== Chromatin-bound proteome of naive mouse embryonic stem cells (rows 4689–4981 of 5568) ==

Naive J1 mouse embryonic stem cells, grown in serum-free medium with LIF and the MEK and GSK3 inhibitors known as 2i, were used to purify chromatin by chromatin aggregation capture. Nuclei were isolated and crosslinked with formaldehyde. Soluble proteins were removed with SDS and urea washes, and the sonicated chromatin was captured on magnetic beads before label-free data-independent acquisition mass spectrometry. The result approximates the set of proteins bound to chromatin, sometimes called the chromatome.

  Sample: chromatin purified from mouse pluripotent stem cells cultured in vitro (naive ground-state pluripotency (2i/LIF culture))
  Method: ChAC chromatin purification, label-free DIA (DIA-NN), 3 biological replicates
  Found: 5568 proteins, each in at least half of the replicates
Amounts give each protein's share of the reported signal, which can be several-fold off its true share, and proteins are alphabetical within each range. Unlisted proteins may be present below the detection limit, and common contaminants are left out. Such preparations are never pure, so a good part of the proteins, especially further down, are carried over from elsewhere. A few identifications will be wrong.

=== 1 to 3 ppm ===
RIKEN cDNA 1700037H04 gene (1700037H04Rik) [F8WIU1]; RIKEN cDNA 5730455P16 gene (5730455P16Rik) [J3KMQ6]; Alanine--tRNA ligase, mitochondrial (Aars2) [Q14CH7]: known location: mitochondrion; ATP-binding cassette sub-family B member 10, mitochondrial (Abcb10) [Q9JI39]: known location: mitochondrion; ATP-binding cassette sub-family D member 1 (Abcd1) [P48410]: known location: peroxisome and mitochondrion; ATP-binding cassette sub-family F member 3 (Abcf3) [Q8K268]; Lysophosphatidic acid phosphatase type 6 (Acp6) [Q8BP40]: known location: mitochondrion; Disintegrin and metalloproteinase domain-containing protein 10 (Adam10) [O35598]: known location: cell membrane and Golgi; Double-stranded RNA-specific editase 1 (Adarb1) [Q91ZS8]: known location: nucleus and nucleolus; Dolichyl-phosphate beta-glucosyltransferase (Alg5) [Q9DB25]: known location: endoplasmic reticulum; Angiomotin-like protein 1 (Amotl1) [Q9D4H4]: known location: cell junction and tight junction; Anaphase-promoting complex subunit 10 (Anapc10) [Q8K2H6]; AP-1 complex subunit sigma-1A (Ap1s1) [P61967]: known location: Golgi and cytoplasmic vesicle membrane; Amyloid beta precursor like protein 2 (Aplp2) [Q06335]: known location: cell membrane and nucleus; Apoptosis-resistant E3 ubiquitin protein ligase 1 (Arel1) [Q8CHG5]; ADP-ribosylation factor GTPase-activating protein 3 (Arfgap3) [Q9D8S3]: known location: cytoplasm and Golgi; ADP-ribosylation factor-like protein 1 (Arl1) [P61211]: known location: Golgi and membrane; Aryl hydrocarbon receptor nuclear translocator (Arnt) [P53762]: known location: nucleus; Activating signal cointegrator 1 complex subunit 1 (Ascc1) [Q9D8Z1]: known location: nucleus; Tether containing UBX domain for GLUT4 (Aspscr1) [Q8VBT9]: known location: endomembrane system and endoplasmic reticulum; Putative Polycomb group protein ASXL2 (Asxl2) [Q8BZ32]: known location: nucleus; Autophagy-related protein 2 homolog B (Atg2b) [Q80XK6]: known location: preautophagosomal structure membrane and lipid droplet; Sarcoplasmic/endoplasmic reticulum calcium ATPase 3 (Atp2a3) [Q64518]: known location: endoplasmic reticulum and sarcoplasmic reticulum membrane; Renin receptor (Atp6ap2) [Q9CYN9]: known location: endoplasmic reticulum and lysosome; V-type proton ATPase subunit C 1 (Atp6v1c1) [Q9Z1G3]: known location: cytoplasmic vesicle and secretory vesicle; Ataxin-3 (Atxn3) [Q9CVD2]: known location: nucleus and lysosome.
UDP-GlcNAc:betaGal beta-1,3-N-acetylglucosaminyltransferase 7 (B3gnt7) [Q8K0J2]: known location: Golgi; N-acetyl-beta-glucosaminyl-glycoprotein 4-beta-N-acetylgalactosaminyltransferase 1 (B4galnt4) [Q766D5]: known location: Golgi; BAH and coiled-coil domain-containing protein 1 (Bahcc1) [Q3UHR0]; Brain acid soluble protein 1 (Basp1) [Q91XV3]: known location: cell membrane and cell projection; Branched-chain alpha-ketoacid dehydrogenase kinase (Bckdk) [O55028]: known location: mitochondrion; Beclin-1 (Becn1) [O88597]: known location: cytoplasm and Golgi; Bifunctional apoptosis regulator (Bfar) [Q8R079]: known location: endoplasmic reticulum; BolA-like protein 2 (Bola2) [Q8BGS2]: known location: cytoplasm and nucleus; Transcription factor IIIB 90 kDa subunit (Brf1) [Q8CFK2]: known location: nucleus; Calcium/calmodulin-dependent protein kinase type II subunit beta (Camk2b) [P28652]: known location: cytoplasm and cytoskeleton; Calmodulin-regulated spectrin-associated protein 1 (Camsap1) [A2AHC3]: known location: cytoplasm and cytoskeleton; Adenylyl cyclase-associated protein 1 (Cap1) [P40124]: known location: cell membrane; Probable cysteine--tRNA ligase, mitochondrial (Cars2) [Q8BYM8]: known location: mitochondrion; Caspase-3 (Casp3) [P70677]: known location: cytoplasm; Chromobox protein homolog 6 (Cbx6) [Q9DBY5]: known location: nucleus and chromosome; Coiled-coil domain-containing protein 57 (Ccdc57) [Q6PHN1]: known location: cytoplasm and cytoskeleton; Coiled-coil domain-containing protein 66 (Ccdc66) [Q6NS45]: known location: cytoplasm and cytoskeleton; Coiled-coil domain-containing 71-like (Ccdc71l) [E9Q4T4]; Cyclin-C (Ccnc) [Q62447]: known location: nucleus; Dual specificity protein phosphatase CDC14B (Cdc14b) [Q6PFY9]: known location: nucleus and nucleolus; Cyclin-dependent kinase 6 (Cdk6) [Q64261]: known location: cytoplasm and nucleus; Centrosomal protein 20 (Cep20) [Q9CZS3]: known location: cytoplasm and cytoskeleton; Centrosomal protein of 85 kDa-like (Cep85l) [A0A1W2P884]: known location: cytoplasm and cytoskeleton; Calcineurin B homologous protein 1 (Chp1) [P61022]: known location: nucleus and cytoplasm; Cytosolic iron-sulfur assembly component 2B (Ciao2b) [Q9D187]: known location: nucleus and cytoplasm; Metal transporter CNNM2 (Cnnm2) [Q3TWN3]: known location: cell membrane.
CCR4-NOT transcription complex subunit 4 (Cnot4) [Q8BT14]: known location: cytoplasm and nucleus; 2',3'-cyclic-nucleotide 3'-phosphodiesterase (Cnp) [P16330]: known location: membrane and melanosome; Conserved oligomeric Golgi complex subunit 2 (Cog2) [Q921L5]: known location: Golgi; Conserved oligomeric Golgi complex subunit 8 (Cog8) [Q9JJA2]: known location: Golgi; Collagen, type VI, alpha 3 (Col6a3) [E9PWQ3]; Coactosin-like protein (Cotl1) [Q9CQI6]: known location: cytoplasm and cytoskeleton; Carnitine O-palmitoyltransferase 2, mitochondrial (Cpt2) [P52825]: known location: mitochondrion; Tyrosine-protein kinase CSK (Csk) [P41241]: known location: cytoplasm and cell membrane; Cystathionine gamma-lyase (Cth) [Q8VCN5]: known location: cytoplasm; Catenin delta-2 (Ctnnd2) [O35927]: known location: nucleus and cell junction; Cathepsin D (Ctsd) [P18242]: known location: lysosome and melanosome; Procathepsin L (Ctsl) [P06797]: known location: lysosome and apical cell membrane; Cullin-7 (Cul7) [Q8VE73]: known location: cytoplasm and cytoskeleton; Triacylglycerol hydrolase DDHD2 (Ddhd2) [Q80Y98]: known location: cytoplasm and cytosol; DEP domain-containing protein 1B (Depdc1b) [Q8BH88]; DEP domain-containing mTOR-interacting protein (Deptor) [Q570Y9]: known location: lysosome; Desmin (Des) [P31001]: known location: cytoplasm and myofibril; Disks large homolog 3 (Dlg3) [P70175]; DnaJ homolog subfamily B member 14 (Dnajb14) [Q149L6]: known location: endoplasmic reticulum and nucleus; Dynamin-binding protein (Dnmbp) [Q6TXD4]: known location: cytoplasm and Golgi; tRNA-dihydrouridine(20) synthase [NAD(P)+]-like (Dus2) [Q9D7B1]: known location: cytoplasm and endoplasmic reticulum; Cilium assembly protein DZIP1 (Dzip1) [Q8BMD2]: known location: cytoplasm and cytoskeleton; Enoyl-CoA delta isomerase 2 (Eci2) [Q9WUR2]: known location: mitochondrion and peroxisome; Probable RNA-binding protein EIF1AD (Eif1ad) [Q3THJ3]: known location: nucleus; Elongin-C (Eloc) [P83940]: known location: nucleus; Elongator complex protein 6 (Elp6) [Q8BK75]: known location: cytoplasm and nucleus.
Ectonucleotide pyrophosphatase/phosphodiesterase family member 3 (Enpp3) [Q6DYE8]: known location: cell membrane and apical cell membrane; Epoxide hydrolase 1 (Ephx1) [Q9D379]: known location: microsome membrane and endoplasmic reticulum; EPM2A-interacting protein 1 (Epm2aip1) [Q8VEH5]: known location: endoplasmic reticulum; DNA excision repair protein ERCC-6 (Ercc6) [F8VPZ5]: known location: nucleus and chromosome; S-formylglutathione hydrolase (Esd) [Q9R0P3]: known location: cytoplasm and cytoplasmic vesicle; Epithelial splicing regulatory protein 2 (Esrp2) [Q8K0G8]: known location: nucleus; Ewing's tumor-associated antigen 1 homolog (Etaa1) [Q5SVT3]: known location: nucleus; Exonuclease 1 (Exo1) [Q9QZ11]: known location: nucleus; Exostosin-like 3 (Extl3) [Q9WVL6]: known location: endoplasmic reticulum and Golgi; Family with sequence similarity 104, member A (Fam104a) [A2A6P4]; Protein FAM13C (Fam13c) [Q9DBR2]; Protein FAM193A (Fam193a) [M0QWZ1]; Family with sequence similarity 98, member C (Fam98c) [E9PYD1]; F-box only protein 30 (Fbxo30) [Q8BJL1]; Tyrosine-protein kinase Fer (Fer) [P70451]: known location: cytoplasm and cytoskeleton; Formin-like protein 3 (Fmnl3) [Q6ZPF4]: known location: cytoplasm and cell membrane; Forkhead box protein J3 (Foxj3) [Q8BUR3]: known location: nucleus; FRY-like transcription coactivator (Fryl) [F8VQ05]; FXYD domain-containing ion transport regulator 6 (Fxyd6) [Q9D164]: known location: cell membrane; Homeobox protein GBX-2 (Gbx2) [P48031]: known location: nucleus; Glutamate--cysteine ligase catalytic subunit (Gclc) [P97494]; Gametogenetin-binding protein 2 (Ggnbp2) [Q5SV77]: known location: cytoplasmic vesicle; Gypsy retrotransposon integrase-like protein 1 (Gin1) [Q8K259]; 60S ribosomal protein L17 (Gm6133) [B2RY53]; G patch domain-containing protein 3 (Gpatch3) [Q8BIY1]: known location: nucleus and cytoplasm; Glycerol-3-phosphate dehydrogenase 1-like protein (Gpd1l) [Q3ULJ0]: known location: cytoplasm.
Golgi pH regulator (Gpr89) [Q8BS95]: known location: Golgi; Protein Aster-B (Gramd1b) [Q80TI0]: known location: endoplasmic reticulum and cell membrane; Glyoxylate reductase/hydroxypyruvate reductase (Grhpr) [Q91Z53]; Glycogen synthase kinase-3 alpha (Gsk3a) [Q2NL51]; Glycogen [starch] synthase, muscle (Gys1) [Q9Z1E4]; Haloacid dehalogenase-like hydrolase domain-containing 5 (Hdhd5) [Q91WM2]; HEAT repeat-containing protein 6 (Heatr6) [Q6P1G0]; HECT domain E3 ubiquitin protein ligase 4 (Hectd4) [E9Q2E4]; 3-hydroxyisobutyrate dehydrogenase, mitochondrial (Hibadh) [Q99L13]: known location: mitochondrion; Porphobilinogen deaminase (Hmbs) [P22907]: known location: cytoplasm and cytosol; Homeobox and leucine zipper protein Homez (Homez) [Q80W88]: known location: nucleus; Hsp70-binding protein 1 (Hspbp1) [Q99P31]; Hyccin 2 (Hycc2) [Q8C729]: known location: cytoplasm and cytosol; Intraflagellar transport protein 20 homolog (Ift20) [Q61025]: known location: Golgi and cytoplasm; Phosphatidylinositol polyphosphate 5-phosphatase type IV (Inpp5e) [Q9JII1]: known location: cytoplasm and cytoskeleton; Interleukin-1 receptor-associated kinase 4 (Irak4) [Q8R4K2]: known location: cytoplasm; Iron-sulfur cluster assembly enzyme ISCU (Iscu) [Q9D7P6]: known location: mitochondrion; Integrin alpha-V (Itgav) [P43406]: known location: cell membrane and cell junction; Inositol-tetrakisphosphate 1-kinase (Itpk1) [Q8BYN3]; Jerky protein (Jrk) [Q60976]: known location: nucleus; Jerky protein homolog-like (Jrkl) [B2RRL2]: known location: nucleus; Kelch repeat and BTB domain-containing protein 11 (Kbtbd11) [Q8BNW9]; KH homology domain-containing protein 4 (Khdc4) [Q3TCX3]: known location: nucleus and cytoplasm; Protein KHNYN (Khnyn) [Q80U38]; Kinesin-like protein KIF3B (Kif3b) [Q61771]: known location: cytoplasm and cytoskeleton; Kelch-like protein 20 (Klhl20) [Q8VCK5]: known location: cytoplasm and perinuclear region.
Kelch-like protein 9 (Klhl9) [Q6ZPT1]; Krev interaction trapped protein 1 (Krit1) [Q6S5J6]: known location: cytoplasm and cytoskeleton; Probable leucine--tRNA ligase, mitochondrial (Lars2) [Q8VDC0]: known location: mitochondrion; Lipid droplet-associated hydrolase (Ldah) [Q8BVA5]: known location: lipid droplet and endoplasmic reticulum; Lipoyl amidotransferase LIPT1, mitochondrial (Lipt1) [Q8VCM4]: known location: mitochondrion; Prolow-density lipoprotein receptor-related protein 1 (Lrp1) [Q91ZX7]: known location: cell membrane and membrane; Volume-regulated anion channel subunit LRRC8D (Lrrc8d) [Q8BGR2]: known location: cell membrane and endoplasmic reticulum; U6 snRNA-associated Sm-like protein LSm5 (Lsm5) [P62322]: known location: nucleus; Leukotriene A-4 hydrolase (Lta4h) [P24527]: known location: cytoplasm; Amine oxidase [flavin-containing] B (Maob) [Q8BW75]: known location: mitochondrion; Mitogen-activated protein kinase kinase kinase 20 (Map3k20) [Q9ESL4]: known location: cytoplasm and nucleus; Mitogen-activated protein kinase kinase kinase 7 (Map3k7) [Q62073]: known location: cytoplasm and cell membrane; MAP7 domain-containing protein 3 (Map7d3) [A2AEY4]: known location: cytoplasm and cytoskeleton; Microtubule-associated protein 9 (Map9) [Q3TRR0]: known location: cytoplasm and cytoskeleton; E3 ubiquitin-protein ligase MARCHF5 (Marchf5) [Q3KNM2]: known location: mitochondrion and endoplasmic reticulum; Mediator of RNA polymerase II transcription subunit 13-like (Med13l) [Q6JPI3]: known location: nucleus; E3 ubiquitin-protein ligase MIB2 (Mib2) [Q8R516]: known location: cytoplasm and endosome; Mitotic interactor and substrate of PLK1 (Misp) [Q9D279]: known location: cell junction and focal adhesion; E3 ubiquitin-protein ligase makorin-2 (Mkrn2) [Q9ERV1]: known location: cytoplasm and nucleus; MutL homolog 3 (Mlh3) [A0A1Y7VMP7]; Neprilysin (Mme) [Q61391]: known location: cell membrane; Mannose-P-dolichol utilization defect 1 protein (Mpdu1) [Q9R0Q9]: known location: membrane; Maestro heat-like repeat-containing protein family member 1 (Mroh1) [E0CZ22]: known location: lysosome; Large ribosomal subunit protein mL41 (Mrpl41) [Q9CQN7]: known location: mitochondrion; Large ribosomal subunit protein mL54 (Mrpl54) [Q9CPW3]: known location: mitochondrion; Large ribosomal subunit protein mL66 (Mrps18a) [Q99N85]: known location: mitochondrion.
Small ribosomal subunit protein mS25 (Mrps25) [Q9D125]: known location: mitochondrion; Microtubule cross-linking factor 3 (Mtcl3) [Q6NZL0]: known location: membrane; Translation initiation factor IF-3, mitochondrial (Mtif3) [Q9CZD5]: known location: mitochondrion; Phosphatidylinositol-3-phosphate phosphatase MTMR7 (Mtmr7) [Q9Z2C9]: known location: cytoplasm and endomembrane system; Mitochondrial nucleoid-associated protein 1 (Mtnap1) [Q6PIX9]: known location: mitochondrion; Myotrophin (Mtpn) [P62774]: known location: cytoplasm and nucleus; Adenine DNA glycosylase (Mutyh) [Q99P21]: known location: nucleus and mitochondrion; Major vault protein (Mvp) [Q9EQK5]: known location: cytoplasm and nucleus; Unconventional myosin-XIX (Myo19) [Q5SV80]: known location: mitochondrion and cytoplasm; Unconventional myosin-Id (Myo1d) [Q5SYD0]: known location: cytoplasm and perikaryon; Myogenesis-regulating glycosidase (Myorg) [Q69ZQ1]: known location: nucleus and endoplasmic reticulum; NADH dehydrogenase [ubiquinone] 1 alpha subcomplex subunit 13 (Ndufa13) [Q9ERS2]: known location: mitochondrion and nucleus; Complex I intermediate-associated protein 30, mitochondrial (Ndufaf1) [Q9CWX2]: known location: mitochondrion; NADH dehydrogenase [ubiquinone] iron-sulfur protein 8, mitochondrial (Ndufs8) [Q8K3J1]: known location: mitochondrion; NADH dehydrogenase [ubiquinone] flavoprotein 2, mitochondrial (Ndufv2) [Q9D6J6]: known location: mitochondrion; Serine/threonine-protein kinase Nek7 (Nek7) [Q9ES74]: known location: nucleus and cytoplasm; Protein Niban 2 (Niban2) [Q8R1F1]: known location: cytoplasm and cytosol; Neurolysin, mitochondrial (Nln) [Q91YP2]: known location: mitochondrion and cytoplasm; Nitric oxide-associated protein 1 (Noa1) [Q9JJG9]: known location: mitochondrion; Glucocorticoid receptor (Nr3c1) [P06537]: known location: cytoplasm and nucleus; GTPase NRas (Nras) [P08556]: known location: cell membrane and Golgi; Cancer-related nucleoside-triphosphatase homolog (Ntpcr) [Q9CQA9]; Iron-sulfur cluster transfer protein NUBPL (Nubpl) [Q9CWD8]: known location: mitochondrion; ADP-ribose pyrophosphatase, mitochondrial (Nudt9) [Q8BVU5]: known location: mitochondrion; Inositol polyphosphate 5-phosphatase OCRL (Ocrl) [Q6NVF0]: known location: cytoplasmic vesicle and phagosome membrane; Protein odr-4 homolog (Odr4) [Q4PJX1]: known location: membrane.
P2X purinoceptor 7 (P2rx7) [Q9Z1M0]: known location: cell membrane; PACRG-like protein (Pacrgl) [Q9D3X5]; Phosphofurin acidic cluster sorting protein 1 (Pacs1) [Q8K212]: known location: Golgi; PAN2-PAN3 deadenylation complex subunit Pan3 (Pan3) [Q640Q5]: known location: cytoplasm and p-body; Partitioning defective 6 homolog gamma (Pard6g) [Q9JK84]: known location: cytoplasm and cell membrane; mRNA (2'-O-methyladenosine-N(6)-)-methyltransferase (Pcif1) [P59114]: known location: nucleus; Pecanex-like protein 3 (Pcnx3) [Q8VI59]: known location: membrane; Prenylcysteine oxidase 1 (Pcyox1) [Q9CQF9]: known location: lysosome; Phosducin-like protein (Pdcl) [Q9DBX2]: known location: cell projection and cilium; p53 and DNA damage-regulated protein 1 (Pdrg1) [P59048]: known location: cytoplasm; Protein pelota homolog (Pelo) [Q80X73]: known location: cytoplasm; Prefoldin subunit 6 (Pfdn6) [Q03958]; Phosphatidylinositol transfer protein beta isoform (Pitpnb) [P53811]: known location: Golgi and endoplasmic reticulum; Polycystin-2 (Pkd2) [O35245]: known location: cell projection and cilium membrane; Plakophilin-3 (Pkp3) [Q9QY23]: known location: nucleus and cell junction; Procollagen-lysine,2-oxoglutarate 5-dioxygenase 2 (Plod2) [Q9R0B9]: known location: rough endoplasmic reticulum membrane; Plexin-A3 (Plxna3) [P70208]: known location: cell membrane; Probable thioesterase PNKD (Pnkd) [Q69ZP3]: known location: cell membrane and mitochondrion; Patatin-like phospholipase domain-containing protein 7 (Pnpla7) [A2AJ88]: known location: endoplasmic reticulum and lipid droplet; DNA-directed RNA polymerase III subunit RPC8 (Polr3h) [Q9D2C6]: known location: nucleus; Ribonuclease P protein subunit p20 (Pop7) [Q9DCH2]: known location: nucleus and nucleolus; Protein phosphatase 1 regulatory subunit 21 (Ppp1r21) [Q3TDD9]: known location: early endosome; Proteasome assembly chaperone 3 (Psmg3) [Q9CZH3]; Pentatricopeptide repeat-containing protein 2, mitochondrial (Ptcd2) [Q8R3K3]: known location: mitochondrion; Prostaglandin reductase 1 (Ptgr1) [Q91YR9]: known location: cytoplasm; Phosphatidylglycerophosphatase and protein-tyrosine phosphatase 1 (Ptpmt1) [Q66GT5]: known location: mitochondrion.
Tyrosine-protein phosphatase non-receptor type 14 (Ptpn14) [Q62130]: known location: cytoplasm and cytoskeleton; Tyrosine-protein phosphatase non-receptor type 23 (Ptpn23) [Q6PB44]: known location: nucleus and cytoplasm; Apoptosis-associated speck-like protein containing a CARD (Pycard) [Q9EPB4]: known location: cytoplasm and inflammasome; Glycogen phosphorylase, brain form (Pygb) [Q8CI94]; Glutamyl-tRNA(Gln) amidotransferase subunit A, mitochondrial (Qrsl1) [Q9CZN8]: known location: mitochondrion; Ras-related protein Rab-33B (Rab33b) [O35963]: known location: Golgi and preautophagosomal structure membrane; Ral GTPase-activating protein subunit alpha-1 (Ralgapa1) [Q6GYP7]: known location: cytoplasm and nucleus; Ran-binding protein 9 (Ranbp9) [P69566]: known location: cytoplasm and cell membrane; Ras GTPase-activating protein 2 (Rasa2) [P58069]: known location: cell membrane; RNA-binding protein 38 (Rbm38) [Q62176]: known location: cytoplasm and cytosol; RNA-binding protein 41 (Rbm41) [Q8JZV4]; GTP-binding protein Rheb (Rheb) [Q921J2]: known location: endomembrane system and lysosome; Rho-related GTP-binding protein RhoG (Rhog) [P84096]: known location: cell membrane; E3 ubiquitin-protein ligase RING1 (Ring1) [O35730]: known location: nucleus; Ring finger protein 113A2 (Rnf113a2) [Q14B01]; Rho-associated protein kinase 1 (Rock1) [P70335]: known location: cytoplasm and cytoskeleton; Ribosomal protein S6 kinase alpha-5 (Rps6ka5) [Q8C050]: known location: nucleus; Arginine/serine-rich protein 1 (Rsrp1) [Q3UC65]: known location: nucleus; Ribitol-5-phosphate xylosyltransferase 1 (Rxylt1) [Q8VDX6]: known location: Golgi; SAC3 domain-containing protein 1 (Sac3d1) [A6H687]: known location: cytoplasm and cytoskeleton; Protein salvador homolog 1 (Sav1) [Q8VEB2]: known location: nucleus and cytoplasm; Lathosterol oxidase (Sc5d) [O88822]: known location: endoplasmic reticulum; Stromal cell-derived factor 2 (Sdf2) [Q9DCT5]: known location: secreted; SEC14-like protein 1 (Sec14l1) [A8Y5H7]: known location: cytoplasm and Golgi; Selenide, water dikinase 2 (Sephs2) [P97364]; SH3 domain-binding protein 4 (Sh3bp4) [Q921I6]: known location: membrane and clathrin-coated pit.
SKA complex subunit 3 (Ska3) [Q8C263]: known location: cytoplasm and cytoskeleton; Sodium-dependent phosphate transporter 2 (Slc20a2) [Q80UP8]: known location: cell membrane and apical cell membrane; Mitochondrial glutamate carrier 1 (Slc25a22) [Q9D6M3]: known location: mitochondrion; Protein-lysine N-trimethyltransferase SMYD5 (Smyd5) [Q3TYX3]: known location: cytoplasm; Synaptosomal-associated protein 47 (Snap47) [Q8R570]: known location: endomembrane system and cytoplasm; Sorting nexin-18 (Snx18) [Q91ZR2]: known location: endomembrane system and endosome membrane; Sorting nexin-9 (Snx9) [Q91VH2]: known location: cytoplasmic vesicle membrane and cell membrane; Spatacsin (Spg11) [Q3UHA3]: known location: cytoplasm and cytosol; Spectrin beta chain (Sptbn2) [Q68FG2]; Polyprenal reductase (Srd5a3) [Q9WUP4]: known location: endoplasmic reticulum; Striatin-interacting protein 1 (Strip1) [Q8C079]: known location: cytoplasm; Nesprin-3 (Syne3) [Q4FZC9]: known location: nucleus and rough endoplasmic reticulum; Synaptojanin-2-binding protein (Synj2bp) [Q9D6K5]: known location: mitochondrion and cytoplasm; Tax1-binding protein 1 homolog (Tax1bp1) [Q3UKC1]: known location: cytoplasm and mitochondrion; TBC1 domain family, member 22B (Tbc1d22b) [Q80VE5]; Tubulin-specific chaperone D (Tbcd) [Q8BYA0]: known location: cell junction and tight junction; TRPM8 channel-associated factor 1 (Tcaf1) [Q8BNE1]: known location: cell membrane; Transcription factor E2-alpha (Tcf3) [P15806]: known location: nucleus; Thymidine kinase, cytosolic (Tk1) [P04184]: known location: cytoplasm; Transmembrane protein 115 (Tmem115) [Q9WUH1]: known location: Golgi; Mitochondrial import receptor subunit TOM22 homolog (Tomm22) [Q9CPQ3]: known location: mitochondrion; Protein-tyrosine sulfotransferase 2 (Tpst2) [O88856]: known location: Golgi; E3 ubiquitin-protein ligase TRAF7 (Traf7) [Q922B6]: known location: cytoplasmic vesicle and cytoplasm; Trafficking protein particle complex subunit 12 (Trappc12) [Q8K2L8]: known location: endoplasmic reticulum and nucleus; Three-prime repair exonuclease 1 (Trex1) [Q91XB0]: known location: nucleus and cytoplasm; TELO2-interacting protein 1 homolog (Tti1) [Q91V83]: known location: cytoplasm.
Tubulin polyglutamylase TTLL5 (Ttll5) [Q8CHB8]: known location: cell projection and cilium; Tubby-related protein 3 (Tulp3) [O88413]: known location: nucleus and cell membrane; Ubiquitin-conjugating enzyme E2 J2 (Ube2j2) [Q6P073]: known location: endoplasmic reticulum; Ubiquitin-conjugating enzyme E2 L3 (Ube2l3) [P68037]: known location: nucleus and cytoplasm; UBX domain-containing protein 8 (Ubxn8) [Q9QZ49]: known location: endoplasmic reticulum; Ubiquitin-conjugating enzyme E2 variant 3 (Uevld) [Q3U1V6]; Ubiquitin carboxyl-terminal hydrolase 22 (Usp22) [Q5DU02]: known location: nucleus and cytoplasm; Ubiquitin carboxyl-terminal hydrolase 24 (Usp24) [B1AY13]; Ubiquitin carboxyl-terminal hydrolase 37 (Usp37) [Q8C0R0]: known location: nucleus and chromosome; Ubiquitin carboxyl-terminal hydrolase 8 (Usp8) [Q80U87]: known location: cytoplasm and nucleus; Intermembrane lipid transfer protein VPS13A (Vps13a) [Q5H8C4]: known location: mitochondrion and endoplasmic reticulum; Vacuolar protein sorting-associated protein 26B (Vps26b) [Q8C0E2]: known location: cytoplasm and membrane; Vacuolar protein sorting-associated protein 37B (Vps37b) [Q8R0J7]: known location: late endosome membrane; von Willebrand factor A domain-containing protein 8 (Vwa8) [Q8CC88]: known location: mitochondrion; WD repeat-containing protein 35 (Wdr35) [Q8BND3]: known location: cytoplasm and cytoskeleton; Methylosome protein WDR77 (Wdr77) [Q99J09]: known location: nucleus and cytoplasm; Bifunctional 3'-5' exonuclease/ATP-dependent helicase WRN (Wrn) [O09053]: known location: nucleus and nucleolus; Zinc finger and BTB domain-containing protein 24 (Zbtb24) [Q80X44]: known location: nucleus; rRNA N(6)-adenosine-methyltransferase ZCCHC4 (Zcchc4) [Q8BKW4]: known location: cytoplasm and nucleus; Zinc finger homeobox protein 4 (Zfhx4) [Q9JJN2]: known location: nucleus; Zinc finger protein 185 (Zfp185) [G5E8W8]; Zinc finger protein 317 (Zfp317) [Q8C0Q5]; Zinc finger protein 462 (Zfp462) [B1AWL5]; Zinc finger protein 60 (Zfp60) [P16374]: known location: nucleus; Zinc finger protein 948 (Zfp948) [Q6DFU8]; Zinc finger protein 958 (Zfp958) [F6R9A8].
Zinc finger FYVE domain-containing protein 26 (Zfyve26) [Q5DU37]: known location: cytoplasm and cytoskeleton; Zinc finger protein 691 (Znf691) [Q3TDE8]: known location: nucleus; Zinc finger protein 821 (Znf821) [Q6PD05]: known location: nucleus; Zinc finger protein 827 (Znf827) [Q505G8]: known location: nucleus and chromosome; Zinc finger protein ZPR1 (Zpr1) [Q62384]: known location: nucleus and cytoplasm; DNA annealing helicase and endonuclease ZRANB3 (Zranb3) [Q6NZP1]: known location: nucleus and chromosome; Zinc finger and SCAN domain-containing 25 (Zscan25) [B2RX31].